# fbpA Diacylglycerol acyltransferase/mycolyltransferase Ag85A, Mycobacterium tuberculosis

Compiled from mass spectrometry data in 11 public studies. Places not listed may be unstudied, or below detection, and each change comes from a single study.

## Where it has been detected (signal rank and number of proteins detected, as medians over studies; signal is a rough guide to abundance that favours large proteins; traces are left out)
* cultured cells; rank 200 of 2100 (10 studies, middle half 61 to 410)

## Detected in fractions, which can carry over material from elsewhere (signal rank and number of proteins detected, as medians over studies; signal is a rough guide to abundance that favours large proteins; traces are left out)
* cultured cells, culture medium; rank 96 of 760 (2 studies, 25 to 170)

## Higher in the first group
* Mycobacterium tuberculosis H37Ra cells grown in 7H9 medium with OADC | corramycin (0.125x MIC, 5 d) vs DMSO | 2.5-fold (n=4)
* culture filtrate of Mycobacterium tuberculosis clinical isolate S169 cultures | acid stress pH 4.5 vs pH 6.5 | 2.3-fold (n=3)

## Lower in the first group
* Mycobacterium tuberculosis H37Rv cultured in Middlebrook 7H9 broth | DETA/NO (20 h) vs untreated | 2.2-fold (n=3)
* cell lysate of Mycobacterium tuberculosis clinical isolate S169 cultures | acid stress pH 4.5 vs pH 6.5 | 2-fold (n=3)